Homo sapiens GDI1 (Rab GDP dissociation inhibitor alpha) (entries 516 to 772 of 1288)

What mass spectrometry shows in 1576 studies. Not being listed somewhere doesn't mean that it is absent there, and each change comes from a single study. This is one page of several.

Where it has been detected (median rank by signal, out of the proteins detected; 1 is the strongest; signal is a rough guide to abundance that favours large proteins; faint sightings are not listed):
• myoblasts: #810 of 2700 (2 studies, 590 to 1000)
• HFF-1 cells: #1100 of 4700 (4 studies, 770 to 1400)
• pancreatic tumor epithelium: #890 of 3200 (1 study)
• JHOC-5 cells: #1300 of 6900 (2 studies)
• LM3 cells: #1200 of 5300 (1 study)
• HT-29 cells: #1300 of 7100 (6 studies, 990 to 2500)
• NCI-H1568 cells: #1300 of 7200 (1 study)
• monocyte-derived dendritic cells: #730 of 2100 (1 study)
• myocardium: #850 of 2800 (1 study)
• LNCaP-abl cells: #690 of 1900 (1 study)
• OVCAR-8 cells: #1200 of 6000 (3 studies, 930 to 1300)
• H9 embryonic stem cells: #1100 of 4600 (1 study)
• aortic endothelial cells: #1300 of 6100 (2 studies, 960 to 1600)
• Huh7 cells: #1400 of 7200 (9 studies, middle half 1200 to 2000)
• low-grade serous ovarian carcinoma cell lines: #1200 of 5500 (1 study)
• A549-ACE2 cells (Homo sapiens with Severe acute respiratory syndrome coronavirus 2): #1200 of 5700 (3 studies, 1200 to 1900)
• bone marrow stromal stem cells: #990 of 3700 (1 study)
• UPMD2 cells: #920 of 3200 (1 study)
• H1792 cells: #880 of 2900 (1 study)
• PNT1A cells: #1200 of 5300 (1 study)
• NT2-D1 cells: #1100 of 4800 (1 study)
• HFE cells: #670 of 1700 (1 study)
• KM12C cells: #1400 of 6800 (1 study)
• ES-2 cells: #1100 of 4800 (1 study)
• HBEC3-KT cells: #1100 of 4600 (1 study)
• THP-1 macrophages: #940 of 3200 (11 studies, middle half 420 to 1100)
• umbilical cord blood: #780 of 2200 (1 study)
• dermal lymphatic endothelial cells: #1100 of 4600 (1 study)
• skin tumor: #1300 of 6500 (1 study)
• HEK293T cells (Homo sapiens with Human immunodeficiency virus 1): #470 of 800 (1 study)
• appendix: #760 of 2000 (1 study)
• induced pluripotent stem cells: #1400 of 7000 (20 studies, middle half 1100 to 2500)
• intrahepatic cholangiocarcinoma cell lines: #870 of 2700 (1 study)
• A549 cells (Homo sapiens with Severe acute respiratory syndrome coronavirus 2): #1100 of 4100 (4 studies, 780 to 1300)
• lung airway cells: #650 of 1500 (1 study)
• uterosacral ligament: #500 of 870 (1 study)
• inner limiting membrane: #440 of 670 (1 study)
• embryonic stem cells: #1400 of 7100 (6 studies, 660 to 2400)
• MIA PaCa-2 cells: #1200 of 5100 (11 studies, middle half 760 to 1300)
• brain microvascular endothelial cells: #1200 of 4900 (5 studies, 750 to 1300)
• thyroid: #740 of 1900 (2 studies, 730 to 760)
• urothelial tumoroids: #1100 of 3800 (1 study)
• HMC3 cells: #1500 of 8100 (2 studies, 970 to 2100)
• H4 cells: #1200 of 5100 (1 study)
• iPSC-derived myoblasts: #1300 of 5700 (1 study)
• monocytes (Homo sapiens with Zika virus): #910 of 2800 (1 study)
• 1BR3-hTERT cells: #1500 of 7400 (1 study)
• peripheral blood leukocytes: #1100 of 4100 (1 study)
• teratoma: #1000 of 3400 (1 study)
• HPDE cells: #870 of 2500 (1 study)
• vertebral bone marrow: #480 of 760 (1 study)
• colon goblet cells: #1400 of 6800 (1 study)
• metastatic pancreatic ductal adenocarcinoma tumor: #1500 of 7000 (1 study)
• iPSC-derived neural stem cells: #670 of 1500 (1 study)
• OMM2.5 cells: #1000 of 3400 (1 study)
• urothelial cells (Homo sapiens with BK polyomavirus): #1500 of 7500 (1 study)
• cervical squamous cell carcinoma cells: #1400 of 6300 (1 study)
• HPB-ALL cells: #990 of 3200 (1 study)
• decidua: #760 of 1900 (1 study)
• KURAMOCHI cells: #1200 of 5100 (1 study)
• kidney organoids: #1100 of 3800 (2 studies, 910 to 1300)
• enteroids: #1400 of 6300 (1 study)
• drain fluid: #670 of 1500 (1 study)
• gingival crevicular fluid (Homo sapiens with microbial community): #870 of 2500 (1 study)
• air-liquid interface bronchial epithelial cultures (Homo sapiens with Rhinovirus C): #770 of 1900 (1 study)
• thrombus: #740 of 1800 (2 studies, 190 to 1300)
• exocrine pancreas: #1300 of 5800 (2 studies, 1300 to 1400)
• MCF7-TR cells: #630 of 1300 (1 study)
• NIH:OVCAR-3 cells: #1200 of 4900 (1 study)
• OCI-AML3 cells: #1200 of 4300 (3 studies, 920 to 2900)
• peripheral blood leukemia cells: #1300 of 5600 (3 studies, 1200 to 1700)
• urothelial cells: #1500 of 7500 (1 study)
• SW480 cells: #1500 of 6700 (8 studies, middle half 1300 to 1800)
• ileum: #1100 of 3500 (1 study)
• SKOV3-IP1 cells: #1400 of 6300 (1 study)
• HCC827 cells: #1200 of 4500 (2 studies, 320 to 2100)
• NLF cells: #1100 of 3600 (1 study)
• lung microvascular endothelial cells: #1200 of 4600 (1 study)
• chorionic villi: #700 of 1500 (1 study)
• visceral adipose tissue: #850 of 2300 (3 studies, 320 to 1200)
• HMy2.C1R cells: #1600 of 7700 (1 study)
• intervertebral disc (Homo sapiens with Mycobacterium tuberculosis): #670 of 1400 (1 study)
• BT-20 cells: #1400 of 6000 (2 studies, 1100 to 1700)
• pancreas: #1200 of 4500 (5 studies, 890 to 3000)
• SNU-423 cells: #1500 of 6600 (1 study)
• SK-MEL-28 cells: #1500 of 7000 (2 studies, 910 to 2100)
• Hs 578T cells: #1400 of 5600 (2 studies, 130 to 2600)
• sputum: #860 of 2200 (2 studies, 760 to 950)
• Ramos cells: #1200 of 4500 (5 studies, 730 to 2400)
• THP-1 cells (Homo sapiens with Mycobacterium marinum): #1000 of 3100 (1 study)
• lymphoblastoid cells: #1100 of 3600 (2 studies, 970 to 1200)
• OE19 cells: #1000 of 3200 (1 study)
• 3D bone model: #1100 of 3300 (1 study)
• bone marrow mesenchymal stem cells: #1200 of 4000 (3 studies, 620 to 1900)
• Huh7 xenograft tumor (Homo sapiens with Mus musculus): #1200 of 4400 (1 study)
• ECRF24 cells: #1100 of 3300 (1 study)
• activated CD4+ T cells: #1100 of 3400 (1 study)
• IGROV1 cells: #1300 of 5200 (1 study)
• MEG-01 cells: #1600 of 7300 (2 studies, 260 to 2900)
• brown adipocytes: #1000 of 3100 (1 study)
• HSB-2 cells: #1100 of 3300 (1 study)
• RD cells: #1600 of 7700 (2 studies, 960 to 2300)
• KBM-7 cells: #1600 of 7500 (1 study)
• skeletal muscle: #860 of 2200 (13 studies, middle half 620 to 960)
• colorectal cancer organoids: #1500 of 6200 (3 studies, 240 to 1700)
• BxPC-3 cells: #1100 of 3300 (3 studies, 660 to 1100)
• nucleus pulposus: #540 of 830 (1 study)
• pancreatic cancer cells: #1500 of 6300 (3 studies, 790 to 2200)
• iPSC-derived cardiomyocyte differentiation culture: #1200 of 4400 (1 study)
• LOUCY cells: #1100 of 3600 (1 study)
• liver sinusoidal endothelial cells: #1500 of 6800 (1 study)
• ocular surface: #750 of 1600 (1 study)
• HepAD38 cells: #1200 of 4400 (1 study)
• MM.1S cells: #1400 of 5600 (8 studies, middle half 1300 to 1800)
• adipose-derived stem cells: #1000 of 3100 (1 study)
• anus: #950 of 2600 (1 study)
• A549 cells (Homo sapiens with Human adenovirus C serotype 5): #1400 of 5600 (1 study)
• astrocytes (Homo sapiens with Severe acute respiratory syndrome coronavirus 2): #1400 of 5600 (1 study)
• cancer cell lines: #1600 of 6900 (2 studies, 760 to 2400)
• KARPAS-45 cells: #1100 of 3400 (1 study)
• mesangial cells: #1600 of 6800 (1 study)
• HaCaT cells: #1200 of 3900 (7 studies, 1100 to 1900)
• placental villi (Homo sapiens with Zika virus): #1100 of 3200 (1 study)
• A549-ACE2 cells: #1400 of 5700 (3 studies, 1200 to 1900)
• 3D intestinal model (Homo sapiens with Entamoeba histolytica): #670 of 1200 (1 study)
• MDA-MB-415 cells: #1200 of 4000 (1 study)
• LS180 cells: #2000 of 11000 (1 study)
• iPSC-derived macrophages: #1300 of 4500 (4 studies, 680 to 1800)
• SUIT-2.028 cells: #800 of 1700 (1 study)
• LNCaP AI cells: #1600 of 6700 (1 study)
• bone marrow plasma cells: #1400 of 4900 (2 studies, 1200 to 1500)
• muscle-tendon tissue: #1100 of 3000 (1 study)
• placental villi: #1100 of 3200 (1 study)
• naive pluripotent stem cells: #1300 of 4300 (1 study)
• pericytes: #1600 of 6500 (1 study)
• UM-UC-3 cells: #1200 of 4100 (2 studies, 1100 to 1400)
• reticulocytes: #660 of 1200 (1 study)
• PL45 cells: #970 of 2500 (1 study)
• ALL-SIL cells: #1100 of 3300 (1 study)
• CFPAC-1 cells: #920 of 2200 (2 studies, 810 to 1000)
• MEL202 R625G-DEG cells: #1700 of 7900 (1 study)
• ARPE-19 cells: #1600 of 6600 (2 studies, 830 to 2400)
• H1688 cells: #920 of 2200 (1 study)
• gingival fibroblasts (Homo sapiens with Human alphaherpesvirus 1): #1400 of 5200 (1 study)
• jejunal mucosa: #1600 of 6400 (1 study)
• SUIT-2 cells: #950 of 2300 (2 studies, 920 to 970)
• ovarian carcinoma: #1300 of 4400 (1 study)
• bladder cancer cell lines: #1400 of 4900 (1 study)
• cultured breast cell line: #1700 of 6900 (1 study)
• Calu-3 cells: #1700 of 7400 (2 studies, 750 to 2700)
• monocytes: #1100 of 2900 (4 studies, 670 to 1300)
• SK-BR-3 cells: #1500 of 5600 (3 studies, 1300 to 2200)
• epidermal keratinocytes: #1000 of 2600 (2 studies, 530 to 1500)
• AML cells: #1500 of 5700 (3 studies, 1500 to 1900)
• GP2d cells: #1600 of 6200 (1 study)
• menstrual blood-derived mesenchymal stem cells: #720 of 1300 (1 study)
• LN-18 cells: #950 of 2300 (1 study)
• SF188 cells: #1100 of 2800 (1 study)
• SW620 cells: #1600 of 6700 (4 studies, 960 to 2200)
• astrocytes (Homo sapiens with Human immunodeficiency virus 1 with Severe acute respiratory syndrome coronavirus 2): #1500 of 5600 (1 study)
• sonicate fluid: #880 of 1900 (2 studies, 690 to 1100)
• SUP-T1 cells: #1100 of 2700 (2 studies, 1000 to 1100)
• nasal secretions: #760 of 1400 (1 study)
• pancreatic ductal adenocarcinoma cells: #780 of 1400 (1 study)
• gastric cancer cell lines: #1800 of 7500 (1 study)
• Caki-2 cells: #1200 of 3300 (1 study)
• bronchial epithelial cells: #1400 of 4600 (2 studies, 940 to 1900)
• epithelial cells: #1100 of 2900 (1 study)
• surgical drain fluid: #850 of 1700 (1 study)
• Kasumi-1 cells: #1400 of 4500 (3 studies, 1200 to 3000)
• oral squamous cell carcinoma: #1400 of 4600 (1 study)
• primary hepatocytes: #1500 of 5400 (2 studies, 1400 to 1700)
• AML blasts: #1600 of 5800 (2 studies, 1400 to 1800)
• stem cell-derived cerebral organoids: #1600 of 5600 (1 study)
• tumor pericytes: #1600 of 5600 (1 study)
• UMRC-2 cells: #1000 of 2400 (1 study)
• liver: #1400 of 4700 (20 studies, middle half 1200 to 1800)
• iPS cells: #1300 of 3800 (4 studies, 1100 to 1500)
• hepatocyte-like cells: #1200 of 3300 (1 study)
• subcutaneous adipose tissue: #1200 of 3100 (4 studies, 460 to 2700)
• NCI-H23 cells: #1600 of 6100 (2 studies, 1200 to 2100)
• 293T cells: #1600 of 5400 (2 studies, 810 to 2300)
• osteoblasts: #1800 of 7100 (1 study)
• HEK293T cells (Homo sapiens with Severe acute respiratory syndrome coronavirus 2): #1500 of 5200 (1 study)
• osteosarcoma cells: #1800 of 7100 (1 study)
• CD34+ hematopoietic stem/progenitor cells: #1800 of 7000 (1 study)
• triple-negative breast cancer cells: #1000 of 2300 (1 study)
• mature scar: #800 of 1400 (1 study)
• blood plasma: #720 of 1100 (2 studies, 580 to 850)
• A431 cells: #1700 of 6200 (4 studies, 790 to 4000)
• K562 cells: #1700 of 6100 (21 studies, middle half 1300 to 1900)
• bone marrow leukemic blasts: #1000 of 2200 (1 study)
• lung alveoli: #900 of 1700 (1 study)
• HepG2 cells: #1800 of 6400 (18 studies, middle half 1100 to 2200)
• Huh7 cells (Homo sapiens with Poliovirus): #920 of 1800 (1 study)
• H1944 cells: #1100 of 2700 (1 study)
• pericytes (Homo sapiens with Human immunodeficiency virus 1 with Severe acute respiratory syndrome coronavirus 2): #1800 of 6500 (1 study)
• cardiac microtissue: #1300 of 3300 (1 study)
• bronchial epithelial cells (Homo sapiens with Severe acute respiratory syndrome coronavirus 2): #1600 of 5400 (1 study)
• renal proximal tubular epithelial cells (Homo sapiens with BK polyomavirus): #1900 of 7500 (1 study)
• MKN cells: #1000 of 2200 (1 study)
• EBC-1 cells: #1600 of 5000 (2 studies, 1300 to 1900)
• HGEK-16 gingival keratinocytes (Homo sapiens with Aggregatibacter actinomycetemcomitans): #1300 of 3300 (1 study)
• renal proximal tubular epithelial cells: #1900 of 7500 (1 study)
• internal thoracic artery endothelial cells: #1200 of 3000 (1 study)
• RD cells (Homo sapiens with Enterovirus A71): #1100 of 2600 (1 study)
• myospheres: #1100 of 2500 (1 study)
• Capan-2 cells: #1100 of 2400 (3 studies, 860 to 1200)
• HT-1080 cells: #1600 of 5000 (5 studies, 1200 to 2400)
• epidermis: #1100 of 2300 (3 studies, 570 to 1800)
• Expi293F cells: #1300 of 3400 (1 study)
• A431/CCKBR cells: #1400 of 3500 (1 study)
• SW48 cells: #1300 of 3400 (1 study)
• bronchial epithelial cells (Homo sapiens with Severe acute respiratory syndrome-related coronavirus): #1700 of 5400 (1 study)
• esophagus: #1200 of 2800 (6 studies, 960 to 1800)
• SK-HEP-1 cells: #1400 of 3600 (1 study)
• prostate cancer cells: #2100 of 8400 (2 studies, 410 to 3800)
• hepatic progenitor cells: #1300 of 3400 (1 study)
• iPSC-derived cardiac cells: #1900 of 6800 (1 study)
• THP-1 cells: #1700 of 5100 (15 studies, middle half 1100 to 2700)
• Caco-2 cells: #1600 of 4900 (6 studies, 1100 to 2300)
• peripheral blood AML blasts: #1700 of 5500 (1 study)
• JJN-3 cells: #2100 of 8400 (1 study)
• DAOY cells: #1800 of 5900 (2 studies, 1200 to 2400)
• jejunal enterocytes: #1800 of 6200 (1 study)
• DU145 cells: #1800 of 6200 (2 studies, 1600 to 2100)
• pancreatic stroma: #1000 of 2000 (1 study)
• HCC1937 cells: #1500 of 4100 (1 study)
• EGI-1 cells: #1800 of 5800 (1 study)
• HGEK-16 gingival keratinocytes: #1300 of 3100 (1 study)
• trophectoderm-like cells: #2200 of 8600 (1 study)
• pericytes (Homo sapiens with Severe acute respiratory syndrome coronavirus 2): #1900 of 6500 (1 study)
• HGEK-16 gingival keratinocytes (Homo sapiens with Aggregatibacter aphrophilus with Aggregatibacter actinomycetemcomitans): #1400 of 3300 (1 study)
• HGEK-16 gingival keratinocytes (Homo sapiens with Aggregatibacter aphrophilus): #1400 of 3300 (1 study)
• rectal cancer: #1500 of 4000 (1 study)
• H4 neuroglioma cells: #1400 of 3500 (1 study)
• skull: #1500 of 4200 (2 studies, 1500 to 1600)
• head and neck squamous cell carcinoma tumor: #2300 of 9200 (1 study)
• AMO-1 cells: #1500 of 3900 (2 studies, 1200 to 1800)
• Huh7 cells (Homo sapiens with Zika virus): #1000 of 1800 (1 study)
• melanoma tumor: #1300 of 2700 (1 study)
• exocrine pancreas parenchyma: #1200 of 2500 (1 study)
• alveolar type 2 epithelial cells: #1200 of 2600 (1 study)
• Caki-1 cells: #1300 of 2800 (2 studies, 1100 to 1400)
• low-density neutrophils: #1400 of 3200 (1 study)
• kidney tubules: #1700 of 5000 (1 study)
• Huh7 cells (Homo sapiens with Dengue virus): #1100 of 1800 (1 study)
• MV4-11 cells: #2000 of 6700 (5 studies, 1400 to 3300)
• skeletal muscle fibers: #1200 of 2400 (4 studies, 730 to 2000)
• DLD-1 cells: #1600 of 4200 (8 studies, middle half 1200 to 1800)
• 143B cells: #1700 of 4500 (1 study)
• jejunal enteroids: #2100 of 6700 (1 study)
• A549-ACE2 cells (Homo sapiens with Severe acute respiratory syndrome-related coronavirus): #1900 of 5700 (1 study)
• pluripotent stem cells: #1900 of 5600 (1 study)
• HFF cells infected with parasites (Toxoplasma gondii with Homo sapiens): #1600 of 4000 (1 study)
• gastric tumor stroma: #1000 of 1500 (1 study)
• colon organoids: #1500 of 3300 (3 studies, 1300 to 2500)